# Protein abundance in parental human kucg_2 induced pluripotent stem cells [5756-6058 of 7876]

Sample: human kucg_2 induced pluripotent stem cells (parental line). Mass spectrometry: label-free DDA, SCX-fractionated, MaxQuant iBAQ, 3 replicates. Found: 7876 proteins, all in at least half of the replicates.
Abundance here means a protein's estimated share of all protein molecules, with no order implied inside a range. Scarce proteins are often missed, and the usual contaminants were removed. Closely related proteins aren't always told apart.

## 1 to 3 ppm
symbol,protein_name
ACAP1,"Arf-GAP with coiled-coil, ANK repeat and PH domain-containing protein 1"
ACVR2B,Activin receptor type-2B
ADAM17,Disintegrin and metalloproteinase domain-containing protein 17
ADAT2,tRNA-specific adenosine deaminase 2
AFAP1,Actin filament-associated protein 1
AHCYL2,Adenosylhomocysteinase 3
AIG1,Androgen-induced gene 1 protein
AKAP13,A-kinase anchor protein 13
ALG10B/ALG10,"Dol-P-Glc:Glc(2)Man(9)GlcNAc(2)-PP-Dol alpha-1,2-glucosyltransferase"
ALKBH1,Nucleic acid dioxygenase ALKBH1
ALKBH8,tRNA (carboxymethyluridine(34)-5-O)-methyltransferase ALKBH8
ANKRD35,Ankyrin repeat domain-containing protein 35
ANKRD54,Ankyrin repeat domain-containing protein 54
ANO6,Anoctamin-6
ANTXR1,Anthrax toxin receptor 1
APOL2,Apolipoprotein L2
ARFGAP3,ADP-ribosylation factor GTPase-activating protein 3
ARHGEF18,Rho guanine nucleotide exchange factor 18
ARMC5,Armadillo repeat-containing protein 5
B3GALT5,"Beta-1,3-galactosyltransferase 5"
B3GAT3,Galactosylgalactosylxylosylprotein 3-beta-glucuronosyltransferase 3
B4GALT3,"Beta-1,4-galactosyltransferase 3"
BANP,Protein BANP
BECN1,Beclin-1
BNIP3,BCL2/adenovirus E1B 19 kDa protein-interacting protein 3
BOLA1,BolA-like protein 1
BSCL2,Seipin
BTD,Biotinidase
BTG3,Protein BTG3
C6orf132,Uncharacterized protein C6orf132
CA8,Carbonic anhydrase-related protein
CAMSAP3,Calmodulin-regulated spectrin-associated protein 3
CAND2,Cullin-associated NEDD8-dissociated protein 2
CAPN6,Calpain-6
CCDC138,Coiled-coil domain-containing protein 138
CCDC85C,Coiled-coil domain-containing protein 85C
CCDC90B,"Coiled-coil domain-containing protein 90B, mitochondrial"
CDC7,Cell division cycle 7-related protein kinase
CEP68,Centrosomal protein of 68 kDa
CGAS,Cyclic GMP-AMP synthase
CHCHD5,Coiled-coil-helix-coiled-coil-helix domain-containing protein 5
CHFR,E3 ubiquitin-protein ligase CHFR
CHST10,Carbohydrate sulfotransferase 10
CLASRP,CLK4-associating serine/arginine rich protein
CLK4,Dual specificity protein kinase CLK4
CLN5,Bis(monoacylglycero)phosphate synthase CLN5
COA5,Cytochrome c oxidase assembly factor 5
COL6A2,Collagen alpha-2(VI) chain
CSNK1G3,Casein kinase I isoform gamma-3
CWF19L2,CWF19-like protein 2
CXorf38,Uncharacterized protein CXorf38
CYB561,Transmembrane ascorbate-dependent reductase CYB561
DALRD3,DALR anticodon-binding domain-containing protein 3
DCAF15,DDB1- and CUL4-associated factor 15
DCBLD1,"Discoidin, CUB and LCCL domain-containing protein 1"
DCUN1D3,DCN1-like protein 3
DGCR2,Integral membrane protein DGCR2/IDD
DGUOK,"Deoxyguanosine kinase, mitochondrial"
DHX35,Probable ATP-dependent RNA helicase DHX35
DLG3,Disks large homolog 3
DNAJC30,"DnaJ homolog subfamily C member 30, mitochondrial"
DOK3,Docking protein 3
DPH7,Diphthine methyltransferase
DRAM2,DNA damage-regulated autophagy modulator protein 2
DST,Dystonin
DUS1L,tRNA-dihydrouridine(16/17) synthase [NAD(P)(+)]-like
DUS2,tRNA-dihydrouridine(20) synthase [NAD(P)+]-like
DUSP6,Dual specificity protein phosphatase 6
DYNLT2B,Dynein light chain Tctex-type protein 2B
EDARADD,Ectodysplasin-A receptor-associated adapter protein
EHHADH,Peroxisomal bifunctional enzyme
EIF2AK3,Eukaryotic translation initiation factor 2-alpha kinase 3
EPS8,Epidermal growth factor receptor kinase substrate 8
ERCC3,General transcription and DNA repair factor IIH helicase/translocase subunit XPB
ESRRA,Steroid hormone receptor ERR1
FAM241A,Uncharacterized protein FAM241A
FAM8A1,Protein FAM8A1
FBXO3,F-box only protein 3
FCHSD1,F-BAR and double SH3 domains protein 1
FDX2,"Ferredoxin-2, mitochondrial"
FHIT,Bis(5'-adenosyl)-triphosphatase
FIGNL1,Fidgetin-like protein 1
FKBP15,FK506-binding protein 15
GALK2,N-acetylgalactosamine kinase
GCAT,"2-amino-3-ketobutyrate coenzyme A ligase, mitochondrial"
GET1,Guided entry of tail-anchored proteins factor 1
GID4,Glucose-induced degradation protein 4 homolog
GLIPR2,Golgi-associated plant pathogenesis-related protein 1
GNA14,Guanine nucleotide-binding protein subunit alpha-14
GOLGA3,Golgin subfamily A member 3
GOLM2,Protein GOLM2
GORAB,RAB6-interacting golgin
GPAT3,Glycerol-3-phosphate acyltransferase 3
GPN2,GPN-loop GTPase 2
GPR50,Melatonin-related receptor
GPSM2,G-protein-signaling modulator 2
GSTM4/GSTM1,Glutathione S-transferase Mu 4
GTF2H1,General transcription factor IIH subunit 1
GTPBP2,GTP-binding protein 2
GUSB,Beta-glucuronidase
HAUS7,HAUS augmin-like complex subunit 7
HEATR5A,HEAT repeat-containing protein 5A
HEATR5B,HEAT repeat-containing protein 5B
HECTD3,E3 ubiquitin-protein ligase HECTD3
HERC2,E3 ubiquitin-protein ligase HERC2
HIC2,Hypermethylated in cancer 2 protein
HMG20B,SWI/SNF-related matrix-associated actin-dependent regulator of chromatin subfamily E member 1-related
HOOK2,Protein Hook homolog 2
HOOK3,Protein Hook homolog 3
HPS6,BLOC-2 complex member HPS6
IGFBP4,Insulin-like growth factor-binding protein 4
INPP5K,Inositol polyphosphate 5-phosphatase K
JADE3,Protein Jade-3
JMY,Junction-mediating and -regulatory protein
KATNAL1,Katanin p60 ATPase-containing subunit A-like 1
KCNMB4,Calcium-activated potassium channel subunit beta-4
KCTD9,BTB/POZ domain-containing protein KCTD9
KDM4A,Lysine-specific demethylase 4A
KDM5B,Lysine-specific demethylase 5B
KIAA1191,Putative monooxygenase p33MONOX
KIAA1958,Uncharacterized protein KIAA1958
KIF13B,Kinesin-like protein KIF13B
KIF14,Kinesin-like protein KIF14
KIF1B,Kinesin-like protein KIF1B
KRT7,"Keratin, type II cytoskeletal 7"
L1CAM,Neural cell adhesion molecule L1
L3MBTL2,Lethal(3)malignant brain tumor-like protein 2
LDB2,LIM domain-binding protein 2
LIN52,Protein lin-52 homolog
LYRM2,LYR motif-containing protein 2
MALT1,Mucosa-associated lymphoid tissue lymphoma translocation protein 1
MAP2,Microtubule-associated protein 2
MAP2K5,Dual specificity mitogen-activated protein kinase kinase 5
MBIP,MAP3K12-binding inhibitory protein 1
MCAM,Cell surface glycoprotein MUC18
MCOLN1,Mucolipin-1
MGRN1,E3 ubiquitin-protein ligase MGRN1
MICALL1,MICAL-like protein 1
MKLN1,Muskelin
MLF1,Myeloid leukemia factor 1
MMS22L,Protein MMS22-like
MON1B,Vacuolar fusion protein MON1 homolog B
MOSPD2,Motile sperm domain-containing protein 2
MPDZ,Multiple PDZ domain protein
MTMR6,"Phosphatidylinositol-3,5-bisphosphate 3-phosphatase MTMR6"
MTX3,Metaxin-3
NAB2,NGFI-A-binding protein 2
NARF,Nuclear prelamin A recognition factor
NDUFAF6,"NADH dehydrogenase (ubiquinone) complex I, assembly factor 6"
NECAP1,Adaptin ear-binding coat-associated protein 1
NFKBIE,NF-kappa-B inhibitor epsilon
NFX1,Transcriptional repressor NF-X1
NOTCH3,Neurogenic locus notch homolog protein 3
NPRL3,GATOR1 complex protein NPRL3
NSD1,"Histone-lysine N-methyltransferase, H3 lysine-36 specific"
NSL1,Kinetochore-associated protein NSL1 homolog
NXT2,NTF2-related export protein 2
OS9,Protein OS-9
PACC1,Proton-activated chloride channel
PACS1,Phosphofurin acidic cluster sorting protein 1
PCF11,Pre-mRNA cleavage complex 2 protein Pcf11
PCMTD2,Protein-L-isoaspartate O-methyltransferase domain-containing protein 2
PCYOX1L,Prenylcysteine oxidase 1-like
PCYT1B,Choline-phosphate cytidylyltransferase B
PDLIM2,PDZ and LIM domain protein 2
PDLIM4,PDZ and LIM domain protein 4
PDPK1/PDPK2P,3-phosphoinositide-dependent protein kinase 1
PHF21A,PHD finger protein 21A
PHLDA3,Pleckstrin homology-like domain family A member 3
PHYHD1,Phytanoyl-CoA dioxygenase domain-containing protein 1
PI4KB,Phosphatidylinositol 4-kinase beta
PIAS1,E3 SUMO-protein ligase PIAS1
PIF1,ATP-dependent DNA helicase PIF1
PJA1,E3 ubiquitin-protein ligase Praja-1
PKP4,Plakophilin-4
PLAU,Urokinase-type plasminogen activator
PPP1R13L,RelA-associated inhibitor
PRELID3B,PRELI domain containing protein 3B
PRKAB1,5'-AMP-activated protein kinase subunit beta-1
PRKCQ,Protein kinase C theta type
PRR11,Proline-rich protein 11
PSMC3IP,Homologous-pairing protein 2 homolog
PTCD2,"Pentatricopeptide repeat-containing protein 2, mitochondrial"
PTP4A1,Protein tyrosine phosphatase type IVA 1
PTPRS,Receptor-type tyrosine-protein phosphatase S
QNG1,Queuosine 5'-phosphate N-glycosylase/hydrolase
RAB5IF,GEL complex subunit OPTI
RABEP1,Rab GTPase-binding effector protein 1
RABL2B/RABL2A,Rab-like protein 2B
RAD17,Cell cycle checkpoint protein RAD17
RASAL2,Ras GTPase-activating protein nGAP
RASSF7,Ras association domain-containing protein 7
RBP7,Retinoid-binding protein 7
RCBTB1,RCC1 and BTB domain-containing protein 1
REL,Proto-oncogene c-Rel
RGPD3,RanBP2-like and GRIP domain-containing protein 3
RHBDD1,Rhomboid-related protein 4
RHOB,Rho-related GTP-binding protein RhoB
RIMKLB,Beta-citrylglutamate synthase B
RLIG1,RNA ligase 1
RNASEH1,Ribonuclease H1
RND3,Rho-related GTP-binding protein RhoE
RNF213,E3 ubiquitin-protein ligase RNF213
RNF31,E3 ubiquitin-protein ligase RNF31
RPP21,Ribonuclease P protein subunit p21
RTN4IP1,"NAD(P)H oxidoreductase RTN4IP1, mitochondrial"
RUNDC3B,RUN domain-containing protein 3B
RXRB,Retinoic acid receptor RXR-beta
SATB1,DNA-binding protein SATB1
SEC11C,Signal peptidase complex catalytic subunit SEC11C
SERAC1,Protein SERAC1
SERINC1,Serine incorporator 1
SETX,Probable helicase senataxin
SEZ6L2,Seizure 6-like protein 2
SFXN4,Sideroflexin-4
SLC16A3,Monocarboxylate transporter 4
SLC25A46,Mitochondrial outer membrane protein SLC25A46
SLC2A4,"Solute carrier family 2, facilitated glucose transporter member 4"
SLC30A1,Proton-coupled zinc antiporter SLC30A1
SLC30A6,Zinc transporter 6
SLC30A9,"Proton-coupled zinc antiporter SLC30A9, mitochondrial"
SLC39A6,Zinc transporter ZIP6
SLC7A2,Cationic amino acid transporter 2
SLF2,SMC5-SMC6 complex localization factor protein 2
SLMAP,Sarcolemmal membrane-associated protein
SMG1,Serine/threonine-protein kinase SMG1
SMPDL3A,Cyclic GMP-AMP phosphodiesterase SMPDL3A
SNX15,Sorting nexin-15
SNX21,Sorting nexin-21
SOX9,Transcription factor SOX-9
SPPL2B,Signal peptide peptidase-like 2B
SRGAP1,SLIT-ROBO Rho GTPase-activating protein 1
SRSF8,Serine/arginine-rich splicing factor 8
SSH2,Protein phosphatase Slingshot homolog 2
STARD4,StAR-related lipid transfer protein 4
STARD7,"StAR-related lipid transfer protein 7, mitochondrial"
STAT6,Signal transducer and activator of transcription 6
STON1,Stonin-1
STX16,Syntaxin-16
STX1B,Syntaxin-1B
SYNE2,Nesprin-2
TAB2,TGF-beta-activated kinase 1 and MAP3K7-binding protein 2
TADA2B,Transcriptional adapter 2-beta
TAF4,Transcription initiation factor TFIID subunit 4
TAF6L,TAF6-like RNA polymerase II p300/CBP-associated factor-associated factor 65 kDa subunit 6L
TANK,TRAF family member-associated NF-kappa-B activator
TAOK2,Serine/threonine-protein kinase TAO2
TASOR,Protein TASOR
TCF12,Transcription factor 12
TCF20,Transcription factor 20
TCF3,Transcription factor E2-alpha
TDRD3,Tudor domain-containing protein 3
TEAD1,Transcriptional enhancer factor TEF-1
TEX30,Testis-expressed protein 30
THAP12,52 kDa repressor of the inhibitor of the protein kinase
THBS2,Thrombospondin-2
THEM6,Protein THEM6
THEMIS2,Protein THEMIS2
TMEM102,Transmembrane protein 102
TMEM39A,Transmembrane protein 39A
TMEM68,DGAT1/2-independent enzyme synthesizing storage lipids
TNRC6B,Trinucleotide repeat-containing gene 6B protein
TRIM23,E3 ubiquitin-protein ligase TRIM23
TRIM46,Tripartite motif-containing protein 46
TRIM56,E3 ubiquitin-protein ligase TRIM56
TRIM65,E3 ubiquitin-protein ligase TRIM65
TRIOBP,TRIO and F-actin-binding protein
TRMT13,tRNA:m(4)X modification enzyme TRM13 homolog
TRMU,Mitochondrial tRNA-specific 2-thiouridylase 1
TSKU,Tsukushi
TSPO,Translocator protein
TSR3,18S rRNA aminocarboxypropyltransferase
TTC13,Tetratricopeptide repeat protein 13
TTC33,Tetratricopeptide repeat protein 33
TUBGCP5,Gamma-tubulin complex component 5
TXNL4B,Thioredoxin-like protein 4B
TYW1,S-adenosyl-L-methionine-dependent tRNA 4-demethylwyosine synthase TYW1
USP46/USP12,Ubiquitin carboxyl-terminal hydrolase 46
VPS13A,Intermembrane lipid transfer protein VPS13A
VPS26C,Vacuolar protein sorting-associated protein 26C
WASHC3,WASH complex subunit 3
WDR11,WD repeat-containing protein 11
WDR20,WD repeat-containing protein 20
WDR37,WD repeat-containing protein 37
WDR45,WD repeat domain phosphoinositide-interacting protein 4
WDR59,GATOR2 complex protein WDR59
WDR73,Integrator complex assembly factor WDR73
WWP2,NEDD4-like E3 ubiquitin-protein ligase WWP2
ZFYVE1,Zinc finger FYVE domain-containing protein 1
ZNF143,Zinc finger protein 143
ZNF185,Zinc finger protein 185
ZNF202,Zinc finger protein 202
ZNF268,Zinc finger protein 268
ZNF324/ZNF324B,Zinc finger protein 324A
ZNF444,Zinc finger protein 444
ZNF512B,Zinc finger protein 512B
ZNF574,Zinc finger protein 574
ZNF670,Zinc finger protein 670
ZNF724,Zinc finger protein 724
ZNF737,Zinc finger protein 737
ZNF850,Zinc finger protein 850
ZNF92,Zinc finger protein 92
ZRSR2/ZRSR2P1,U2 small nuclear ribonucleoprotein auxiliary factor 35 kDa subunit-related protein 2